**Akr1b8 (Aldose reductase-related protein 2), Mus musculus [P45377] (entries 1 to 169 of 339)**

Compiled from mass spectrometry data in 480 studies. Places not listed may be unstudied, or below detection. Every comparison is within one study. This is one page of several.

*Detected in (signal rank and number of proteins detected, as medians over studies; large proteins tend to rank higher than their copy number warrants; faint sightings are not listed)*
liver endothelial cells  no. 99 of 4100 (1 study)
liver sinusoidal endothelial cells  no. 250 of 6500 (1 study)
testis  no. 230 of 5200 (9 studies, middle half 210 to 340)
NCU10K cells  no. 240 of 3600 (1 study)
blastocyst  no. 280 of 4200 (5 studies, 100 to 820)
J774A.1 cells  no. 340 of 5900 (1 study)
gonadal white adipocytes  no. 420 of 7600 (1 study)
urinary catheter (Mus musculus with Enterococcus faecalis)  no. 63 of 140 (1 study)
RAW264.7 cells (Mus musculus with Streptococcus suis)  no. 300 of 2800 (1 study)
preosteoclasts  no. 450 of 5600 (1 study)
osteoclasts  no. 370 of 3400 (1 study)
bEnd.3 cells  no. 460 of 5300 (2 studies, 370 to 560)
KPK cells  no. 390 of 3700 (1 study)
lung tumor-derived cells  no. 280 of 1800 (1 study)
RIL-175 cells  no. 300 of 1900 (1 study)
iKras PDAC cells  no. 500 of 5100 (1 study)
skin fibroblasts  no. 520 of 5400 (1 study)
Hepa 1-6 cells  no. 570 of 6100 (2 studies, 300 to 850)
lung tumor  no. 550 of 5500 (1 study)
cancer-associated fibroblasts  no. 550 of 5500 (1 study)
cecum  no. 490 of 4200 (1 study)
small cell lung cancer cells  no. 570 of 5700 (1 study)
adipose tissue  no. 630 of 6500 (1 study)
cardiac endothelial cells  no. 360 of 2100 (1 study)
CLU177 cells  no. 510 of 4100 (1 study)
bone marrow-derived macrophages (Mus musculus with Mycobacterium avium)  no. 400 of 2100 (1 study)
lung adenocarcinoma cells  no. 660 of 5500 (1 study)
type II pneumocytes  no. 380 of 1600 (1 study)
natural killer cells  no. 650 of 4600 (1 study)
C2C12 cells  no. 750 of 6100 (2 studies, 670 to 820)
granulosa cells  no. 550 of 3200 (1 study)
subcutaneous adipose tissue  no. 780 of 6200 (2 studies, 670 to 890)
C2C12 myotubes  no. 600 of 3700 (4 studies, 280 to 1700)
IMG microglial cells  no. 870 of 7700 (2 studies, 740 to 1000)
colonic mucus  no. 390 of 1500 (1 study)
tenocytes  no. 810 of 6200 (1 study)
muscle-tendon junction  no. 620 of 3400 (1 study)
proximal colon  no. 830 of 5900 (1 study)
LM3 cells  no. 820 of 5800 (1 study)
extensor digitorum longus muscle  no. 630 of 3400 (2 studies, 310 to 940)
distal colon  no. 850 of 6000 (1 study)
ovary  no. 940 of 6900 (2 studies, 920 to 950)
RAW264.7 cells  no. 820 of 5100 (4 studies, 580 to 980)
lung fibroblasts  no. 980 of 7100 (1 study)
colon crypt stem cells  no. 470 of 1600 (1 study)
colon absorptive progenitor cells  no. 480 of 1600 (1 study)
tendon  no. 720 of 3600 (1 study)
heart left ventricle  no. 600 of 2500 (6 studies, 410 to 3400)
pancreatic cancer cells  no. 1000 of 7100 (1 study)
Y1 cells  no. 700 of 3400 (1 study)
NIH-3T3 cells  no. 800 of 4100 (10 studies, middle half 500 to 1200)
C2C12 myoblasts  no. 520 of 1700 (1 study)
bronchoalveolar lavage fluid  no. 550 of 1900 (2 studies, 390 to 700)
quadriceps muscle  no. 800 of 4000 (1 study)
pancreatic cancer organoids  no. 920 of 5100 (1 study)
immortalized macrophages  no. 750 of 3400 (2 studies, 570 to 940)
bone marrow-derived macrophages  no. 770 of 3600 (13 studies, middle half 660 to 1100)
tear fluid  no. 480 of 1300 (2 studies, 260 to 700)
gastrocnemius muscle  no. 650 of 2300 (4 studies, 320 to 1100)
brown adipose tissue  no. 930 of 4600 (9 studies, middle half 790 to 1200)
immortalized bone marrow-derived macrophages  no. 910 of 4400 (5 studies, 580 to 2000)
soleus muscle  no. 920 of 4500 (6 studies, 480 to 3400)
calvarial osteoblasts  no. 980 of 4800 (1 study)
oocytes and preimplantation embryos  no. 720 of 2600 (1 study)
ML-1 cells  no. 1200 of 7000 (1 study)
colon  no. 830 of 3300 (12 studies, middle half 630 to 870)
alveolar type 2 cells  no. 900 of 3700 (1 study)
pericytes  no. 1000 of 5000 (1 study)
Pfa1 cells  no. 960 of 4100 (1 study)
macrophages  no. 1100 of 5500 (2 studies, 880 to 1400)
round spermatids  no. 1200 of 6100 (2 studies, 460 to 2000)
primary myoblasts  no. 1100 of 5000 (2 studies)
lymph node fibroblastic reticular cells  no. 820 of 2800 (1 study)
spermatogonia  no. 1200 of 5900 (2 studies, 570 to 1800)
visceral adipose tissue  no. 1200 of 6300 (2 studies, 620 to 1900)
3T3-L1 adipocytes  no. 850 of 3000 (1 study)
colon (Mus musculus with Citrobacter rodentium)  no. 1100 of 4700 (1 study)
MPC3 cells  no. 800 of 2500 (1 study)
1-cell embryo  no. 720 of 2000 (2 studies, 520 to 920)
mIMCD-3 cells  no. 1200 of 5100 (2 studies, 1000 to 1300)
MEF cells  no. 1200 of 5100 (1 study)
skeletal muscle  no. 950 of 3300 (5 studies, 590 to 4100)
diaphragm  no. 1400 of 6100 (1 study)
morula  no. 1000 of 3300 (3 studies, 750 to 1800)
heart  no. 1100 of 3800 (12 studies, middle half 530 to 1700)
4-cell embryo  no. 800 of 2000 (3 studies, 790 to 1600)
stomach  no. 1600 of 8000 (2 studies, 1100 to 2100)
2-cell embryo  no. 770 of 1800 (2 studies, 650 to 890)
gastric epithelial cells  no. 1200 of 4400 (1 study)
subcutaneous white adipose tissue  no. 1500 of 6900 (2 studies, 1300 to 1800)
CGR8 cells  no. 1400 of 6000 (1 study)
microglia  no. 1400 of 6000 (5 studies, 380 to 1500)
muscle stem cells  no. 1400 of 5900 (2 studies, 430 to 2400)
pulmonary artery smooth muscle cells  no. 880 of 2200 (1 study)
Hoxb8-derived macrophages  no. 1300 of 5100 (2 studies, 1300 to 1400)
brainstem  no. 1300 of 5000 (2 studies, 1100 to 1600)
cardiomyocytes  no. 1100 of 3500 (2 studies, 580 to 1700)
kidney glomerulus  no. 1800 of 8800 (1 study)
colon enterocytes  no. 740 of 1500 (1 study)
BV-2 cells  no. 1500 of 6100 (4 studies, 900 to 2900)
kidney medullary cells  no. 1300 of 4200 (1 study)
epididymal white adipose tissue  no. 1400 of 4800 (5 studies, 490 to 1900)
cultured microglia  no. 1600 of 7000 (1 study)
thoracic aorta  no. 1800 of 7900 (1 study)
skin  no. 1000 of 2700 (3 studies, 550 to 3400)
cerebrospinal fluid  no. 850 of 1800 (1 study)
submandibular gland  no. 1300 of 3900 (1 study)
mammary tumor cells  no. 1000 of 2700 (1 study)
embryonic fibroblasts  no. 1500 of 5500 (23 studies, middle half 980 to 1900)
oocytes  no. 1100 of 2800 (4 studies, 380 to 1400)
jejunum  no. 1500 of 5400 (3 studies, 1200 to 2000)
Renca cells  no. 630 of 920 (1 study)
intestinal epithelial cells  no. 1800 of 7300 (1 study)
spinal cord macrophages  no. 1900 of 8400 (1 study)
aorta  no. 1400 of 4400 (3 studies, 960 to 1900)
full-grown oocytes  no. 980 of 2200 (1 study)
late 2-cell embryo  no. 1500 of 5200 (2 studies, 1400 to 1700)
muscle satellite cells  no. 1100 of 2700 (1 study)
LLC cells  no. 1600 of 5500 (1 study)
aortic root  no. 1100 of 2400 (1 study)
cortico-hippocampal neurons  no. 1300 of 3800 (1 study)
B16-F10 cells  no. 1900 of 7400 (1 study)
GT1-7 cells  no. 1300 of 3700 (1 study)
nucleus pulposus  no. 1400 of 4300 (1 study)
hepatoma cells  no. 2100 of 8600 (1 study)
MII oocytes  no. 1600 of 5200 (3 studies, 750 to 2000)
cerebral cortex  no. 1900 of 6600 (3 studies, 1700 to 4300)
late 1-cell embryo  no. 1700 of 5200 (2 studies, 1500 to 1800)
sciatic nerve  no. 1700 of 5500 (6 studies, 1100 to 2200)
8-cell embryo  no. 1100 of 2400 (3 studies, 650 to 1700)
kidney tubules  no. 1900 of 6600 (1 study)
AML12 cells  no. 1500 of 4100 (3 studies, 670 to 2000)
hippocampus  no. 1600 of 4600 (10 studies, middle half 1200 to 2200)
spinal cord  no. 1400 of 3400 (4 studies, 910 to 1500)
kidney  no. 1800 of 5500 (16 studies, middle half 1300 to 2700)
pancreatic ductal adenocarcinoma xenograft (Homo sapiens with Mus musculus)  no. 1300 of 2800 (1 study)
synovial fluid  no. 1100 of 2000 (1 study)
hypothalamus  no. 1200 of 2400 (5 studies, 890 to 2100)
spermatocytes  no. 2100 of 7000 (1 study)
intestinal organoids  no. 1800 of 5300 (2 studies, 1000 to 2700)
colon epithelial cells  no. 1900 of 5800 (4 studies, 1100 to 2100)
fibroblasts  no. 2000 of 6400 (2 studies, 1800 to 2200)
renal proximal tubule cells  no. 1100 of 2000 (1 study)
TtT/GF cells  no. 1100 of 2000 (1 study)
lung  no. 1900 of 5400 (18 studies, middle half 1400 to 2200)
cortical thymic epithelial cells  no. 1400 of 2900 (1 study)
paw skin  no. 2200 of 6900 (2 studies, 1600 to 2700)
Paneth cells (Mus musculus with Salmonella enterica)  no. 1800 of 4600 (1 study)
sublingual gland  no. 1600 of 3900 (1 study)
spleen  no. 2100 of 6100 (11 studies, middle half 2000 to 2700)
left atrium  no. 2000 of 5300 (2 studies, 1300 to 2600)
flexor digitorum brevis muscle  no. 1100 of 1700 (1 study)
right atrium  no. 2000 of 5500 (2 studies, 1600 to 2500)
hepatocytes  no. 2000 of 4900 (2 studies, 450 to 3500)
saliva  no. 1500 of 2700 (1 study)
Neuro-2a cells  no. 2400 of 6900 (3 studies, 1100 to 3400)
kidney (Mus musculus with Mouse kidney parvovirus)  no. 1300 of 2100 (1 study)
CD8+ T cells  no. 2400 of 7200 (4 studies, 650 to 4100)
intestine  no. 2600 of 8000 (1 study)
corpus callosum  no. 1900 of 4500 (1 study)
Paneth cells  no. 2000 of 4600 (1 study)
B16 cells  no. 2200 of 5600 (1 study)
embryonic stem cells  no. 2100 of 5000 (17 studies, middle half 1500 to 2600)
pluripotent stem cells  no. 2500 of 7000 (1 study)
ileum  no. 2300 of 6100 (1 study)
Pfa1 embryonic fibroblasts  no. 1600 of 2800 (1 study)
lung neutrophils  no. 1900 of 3800 (1 study)
intestinal crypts  no. 2000 of 4100 (1 study)
small intestine  no. 2700 of 6900 (1 study)